## Transmembrane protein 14C (TMEM14C) in Homo sapiens (entries 1 to 167 of 335)

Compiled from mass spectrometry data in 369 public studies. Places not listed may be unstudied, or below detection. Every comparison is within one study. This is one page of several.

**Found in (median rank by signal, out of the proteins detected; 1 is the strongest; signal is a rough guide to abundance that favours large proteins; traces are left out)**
- OVCAR-8 cells  no. 85 of 2300 (1 study)
- myocardium  no. 570 of 6000 (1 study)
- skin tumor  no. 600 of 6500 (1 study)
- adrenal gland  no. 740 of 6300 (1 study)
- BE(2)-C cells  no. 830 of 7400 (1 study)
- CuFi-5 cells  no. 620 of 3700 (1 study)
- glioblastoma primary cells  no. 580 of 3200 (1 study)
- iPSC-derived endothelial cells  no. 850 of 6700 (1 study)
- IMR-90 cells  no. 1000 of 7500 (1 study)
- pancreatic cancer cell lines  no. 730 of 3500 (1 study)
- HFF-1 cells (Homo sapiens with Human betaherpesvirus 5)  no. 900 of 5100 (1 study)
- LGG275 astrocytoma cells  no. 940 of 5300 (1 study)
- pericytes  no. 1000 of 6500 (1 study)
- CD8+ T cell clones  no. 700 of 2800 (1 study)
- diffuse intrinsic pontine glioma cells  no. 690 of 2600 (1 study)
- astrocytes  no. 1100 of 5600 (1 study)
- articular chondrocytes  no. 1300 of 7200 (1 study)
- paraganglioma  no. 920 of 3500 (1 study)
- ChiPS4 cells  no. 980 of 3900 (1 study)
- dermal fibroblasts  no. 1200 of 6100 (4 studies, 300 to 4100)
- keratinocytes  no. 1000 of 3800 (3 studies, 330 to 2300)
- thoracic aorta  no. 1300 of 6800 (1 study)
- skeletal muscle  no. 700 of 1800 (5 studies, 480 to 1900)
- interventricular septum  no. 1200 of 5400 (1 study)
- MEG-01 cells  no. 1400 of 7400 (1 study)
- HFF-1 cells  no. 1200 of 5400 (3 studies, 1100 to 3600)
- microglia  no. 1500 of 7200 (1 study)
- skeletal muscle myotubes  no. 1000 of 3400 (2 studies, 570 to 1500)
- SK-BR-3 cells  no. 1000 of 3200 (1 study)
- H4 neuroglioma cells  no. 1000 of 3500 (1 study)
- astrocytes (Homo sapiens with Human immunodeficiency virus 1 with Severe acute respiratory syndrome coronavirus 2)  no. 1300 of 5600 (1 study)
- kidney cortex  no. 1400 of 6200 (1 study)
- astrocytes (Homo sapiens with Severe acute respiratory syndrome coronavirus 2)  no. 1400 of 5600 (1 study)
- LNCaP AI cells  no. 1500 of 6700 (1 study)
- A549-ACE2 cells  no. 1400 of 5700 (1 study)
- adrenal medulla  no. 910 of 2400 (1 study)
- cardiac organoids  no. 1300 of 5200 (2 studies, 1200 to 1400)
- intracellular in epithelial cells (Pseudomonas aeruginosa with Homo sapiens)  no. 1200 of 4200 (1 study)
- U251 cells  no. 1400 of 5400 (1 study)
- PC-3 cells  no. 1200 of 3900 (3 studies, 920 to 2700)
- HepaRG cells  no. 920 of 2400 (1 study)
- glioblastoma stem cells  no. 940 of 2500 (1 study)
- Caki-1 cells  no. 920 of 2200 (1 study)
- MV4-11 cells  no. 1600 of 6700 (3 studies, 1500 to 3900)
- A549-ACE2 cells (Homo sapiens with Severe acute respiratory syndrome coronavirus 2)  no. 1500 of 5700 (1 study)
- A549-ACE2 cells (Homo sapiens with Severe acute respiratory syndrome-related coronavirus)  no. 1600 of 5700 (1 study)
- iPSC-derived cardiomyocytes  no. 1400 of 4600 (4 studies, 610 to 4800)
- skin fibroblasts  no. 1300 of 3500 (3 studies, 830 to 1600)
- A375 cells  no. 1600 of 5500 (5 studies, 1300 to 3800)
- HFE145 cells  no. 1100 of 2400 (1 study)
- NCI-H838 cells  no. 1300 of 3100 (1 study)
- primary hepatocytes  no. 1400 of 3800 (2 studies, 890 to 1900)
- HEK293 Flp-In cells  no. 2100 of 8400 (1 study)
- sonicate fluid  no. 1200 of 2700 (1 study)
- hepatic stellate cells  no. 1800 of 6400 (1 study)
- right ventricle myocardium  no. 1200 of 2600 (1 study)
- colorectal tumor  no. 2300 of 10000 (1 study)
- left ventricle myocardium  no. 1200 of 2700 (1 study)
- pericytes (Homo sapiens with Human immunodeficiency virus 1 with Severe acute respiratory syndrome coronavirus 2)  no. 1900 of 6500 (1 study)
- A549 cells  no. 2000 of 7200 (9 studies, middle half 1700 to 3100)
- SK-MEL-28 cells  no. 1400 of 3100 (1 study)
- iPSC-derived neurons  no. 2000 of 6900 (5 studies, 1500 to 3700)
- teratoma  no. 1400 of 3400 (1 study)
- SUM159PT cells  no. 1800 of 5400 (2 studies, 1300 to 2300)
- ovarian tumor  no. 2100 of 7300 (3 studies, 1200 to 4000)
- Panc 10.05 cells  no. 1900 of 5500 (1 study)
- skeletal muscle fibers  no. 1300 of 2600 (2 studies)
- SaOS-2 cells  no. 2100 of 7000 (1 study)
- AC16 cells  no. 2100 of 6500 (2 studies, 1400 to 2700)
- temporal cortex  no. 1900 of 5300 (1 study)
- MKN45 cells  no. 1300 of 2400 (1 study)
- Huh7 xenograft tumor (Homo sapiens with Mus musculus)  no. 1800 of 4400 (1 study)
- Calu-3 cells (Homo sapiens with Severe acute respiratory syndrome coronavirus 2)  no. 2300 of 7400 (3 studies, 960 to 3500)
- induced pluripotent stem cells  no. 2400 of 7900 (6 studies, 750 to 3300)
- carotid atherosclerotic plaque  no. 1800 of 4400 (1 study)
- heart  no. 1800 of 4300 (2 studies, 650 to 3000)
- NCI-H2030 cells  no. 2000 of 5000 (1 study)
- hepatocyte spheroids  no. 1700 of 3700 (1 study)
- HT-1080 cells  no. 1900 of 4600 (4 studies, 1700 to 5200)
- adipocytes  no. 1500 of 3000 (1 study)
- K562 cells  no. 2200 of 6000 (10 studies, middle half 1500 to 2800)
- iPSC-derived astrocytes  no. 2400 of 6800 (4 studies, 1600 to 3700)
- Caco-2 cells  no. 2100 of 5000 (2 studies, 890 to 3200)
- myospheres  no. 1500 of 2500 (1 study)
- cerebral organoids  no. 2400 of 6800 (3 studies, 1700 to 3200)
- cortical organoids  no. 1900 of 4100 (2 studies)
- A1847 cells  no. 2000 of 4400 (1 study)
- SW1463 cells  no. 2800 of 8600 (1 study)
- MDA-MB-231 cells  no. 2100 of 5100 (7 studies, 790 to 5200)
- femoral artery  no. 1800 of 3600 (1 study)
- patient-derived tumoroids  no. 2400 of 6600 (1 study)
- podocytes  no. 1500 of 2400 (1 study)
- MIA PaCa-2 cells  no. 2400 of 6500 (4 studies, 2100 to 2900)
- LX-2 cells  no. 2600 of 7300 (2 studies, 2300 to 2900)
- right atrial appendage  no. 1900 of 3900 (1 study)
- Ishikawa cells  no. 1900 of 3900 (1 study)
- Huh7 cells (Homo sapiens with Severe acute respiratory syndrome coronavirus 2)  no. 2700 of 7600 (1 study)
- hepatocyte-like cells  no. 1700 of 3300 (1 study)
- coronary artery endothelial cells  no. 2100 of 4800 (1 study)
- kidney organoids  no. 2000 of 4200 (1 study)
- TT cells  no. 2800 of 8100 (1 study)
- Calu-3 cells  no. 2700 of 7400 (2 studies, 2400 to 2900)
- H1299 cells  no. 2700 of 7500 (2 studies, 2000 to 3400)
- HUVEC  no. 2700 of 7700 (2 studies, 1100 to 4400)
- pericytes (Homo sapiens with Severe acute respiratory syndrome coronavirus 2)  no. 2500 of 6500 (1 study)
- NUGC-4 cells  no. 1500 of 2300 (1 study)
- iPSC-derived cardiac cells  no. 2600 of 6800 (1 study)
- SET-2 cells  no. 2400 of 5900 (1 study)
- BxPC-3 cells  no. 1800 of 3400 (2 studies, 1800 to 1900)
- MCF7 cells  no. 2100 of 4400 (8 studies, middle half 1400 to 2500)
- EGI-1 cells  no. 2400 of 5800 (1 study)
- left ventricle  no. 2300 of 5000 (5 studies, 460 to 4300)
- myotubes  no. 2300 of 4800 (1 study)
- MKN cells  no. 1500 of 2200 (1 study)
- UPMD2 cells  no. 1800 of 3200 (1 study)
- NCI-H1975 cells  no. 1800 of 3000 (1 study)
- SK-HEP-1 cells  no. 2000 of 3600 (1 study)
- C-28/I2 cells  no. 2100 of 3800 (1 study)
- DLD-1 cells  no. 3200 of 8900 (3 studies, 990 to 3500)
- HEK293T cells  no. 2600 of 6200 (9 studies, middle half 1500 to 3000)
- UMRC-2 cells  no. 1700 of 2400 (1 study)
- 293T cells (Homo sapiens with Severe acute respiratory syndrome coronavirus 2)  no. 2900 of 7600 (1 study)
- 22Rv1 cells  no. 2600 of 6000 (3 studies, 1100 to 3400)
- hepatocytes  no. 2500 of 5200 (2 studies, 1600 to 3300)
- Caco-2 cells (Homo sapiens with Severe acute respiratory syndrome coronavirus 2)  no. 2900 of 7400 (1 study)
- colorectal cancer organoids  no. 2800 of 6400 (1 study)
- DKFZ-BT66 cells  no. 2600 of 5700 (1 study)
- Panc-1 cells  no. 2800 of 6200 (4 studies, 1700 to 4400)
- colon  no. 2600 of 5600 (2 studies, 2100 to 3200)
- Ramos cells  no. 2900 of 6800 (1 study)
- HT-29 cells  no. 3200 of 8300 (4 studies, 970 to 3700)
- THP-1 macrophages  no. 2300 of 4300 (2 studies, 1600 to 3100)
- iPSC-derived macrophages  no. 3100 of 7200 (2 studies, 2000 to 4200)
- Huh7 cells  no. 3100 of 7500 (6 studies, 2200 to 6300)
- muscle-tendon tissue  no. 2000 of 3000 (1 study)
- bone marrow mesenchymal progenitor cells  no. 2100 of 3500 (1 study)
- trophectoderm-like cells  no. 3400 of 8600 (1 study)
- monocytes (Homo sapiens with Zika virus)  no. 2000 of 2800 (1 study)
- jejunal enterocytes  no. 2900 of 6200 (1 study)
- MCF10A cells  no. 3200 of 7400 (3 studies, 2800 to 4500)
- blood neutrophils  no. 2400 of 4300 (3 studies, 2000 to 3400)
- bile duct  no. 2500 of 4600 (1 study)
- monocytes  no. 2000 of 2800 (1 study)
- internal thoracic artery endothelial cells  no. 2000 of 3000 (1 study)
- prostate cancer cells  no. 3400 of 8400 (2 studies, 3200 to 3600)
- HepG2 cells  no. 3300 of 7700 (9 studies, middle half 2700 to 4200)
- MM.1S cells  no. 3000 of 6100 (2 studies, 2200 to 3700)
- jejunal enteroids  no. 3200 of 6700 (1 study)
- SNU-387 cells  no. 3100 of 6300 (2 studies, 1800 to 4400)
- HAP1 cells  no. 3200 of 7100 (3 studies, 1900 to 5200)
- 293T cells  no. 3400 of 7600 (1 study)
- SW480 cells  no. 3600 of 8800 (2 studies, 3500 to 3700)
- A549 cells (Homo sapiens with Influenza A virus)  no. 2900 of 5600 (3 studies, 2600 to 5100)
- bone marrow mesenchymal stromal cells  no. 2700 of 4800 (2 studies, 1600 to 3800)
- A431 cells  no. 3100 of 6200 (2 studies, 1400 to 4700)
- liver metastasis  no. 3300 of 7000 (1 study)
- brain organoids (Homo sapiens with Oropouche virus)  no. 2800 of 5200 (1 study)
- OVCAR-3 cells  no. 3600 of 8700 (2 studies, 2600 to 4700)
- MDA-MB-468 cells  no. 2200 of 3200 (1 study)
- liver  no. 2700 of 4700 (8 studies, middle half 2100 to 3200)
- jejunal mucosa  no. 3200 of 6400 (1 study)
- GP2d cells  no. 3100 of 6200 (1 study)
- patient-derived glioblastoma cells  no. 2500 of 4100 (1 study)
- brain  no. 3000 of 5700 (2 studies)
- HSMM-C3 cells  no. 2600 of 4100 (1 study)
- A549 cells (Homo sapiens with Severe acute respiratory syndrome coronavirus 2)  no. 2900 of 5200 (2 studies, 1300 to 4500)
- intestinal organoid monolayers (Homo sapiens with microbial community)  no. 3300 of 6300 (1 study)